PP_2488 (Succinic-semialdehyde dehydrogenase, putative) in Pseudomonas putida

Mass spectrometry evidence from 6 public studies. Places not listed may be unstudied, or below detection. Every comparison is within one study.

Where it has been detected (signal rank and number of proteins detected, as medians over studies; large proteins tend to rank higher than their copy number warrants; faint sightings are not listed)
* cultured cells | rank 850 of 1900 (6 studies, 740 to 1100)

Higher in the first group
* gacA deletion vs parent strain [engineered Pseudomonas putida KT2440 strain 2162 cells]: 2.3x (n=4)
* CRISPRi of PP_0812, PP_0815 vs control strain [Pseudomonas putida KT2440 isoprenol-producing CRISPRi strains]: 1.8x (n=3)
* CRISPRi of PP_0812, PP_1769 vs control strain [Pseudomonas putida KT2440 isoprenol-producing CRISPRi strains]: 1.9x (n=3)
* CRISPRi of PP_0812, PP_4189 vs control strain [Pseudomonas putida KT2440 isoprenol-producing CRISPRi strains]: 1.8x (n=3)

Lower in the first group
* fleQ deletion vs parent strain [engineered Pseudomonas putida KT2440 strain 2162 cells]: 5.2x (n=4)
* 48 h vs 8 h in deepwell plates [Pseudomonas putida KT2440 engineered strain 2595]: 8.2x (n=3)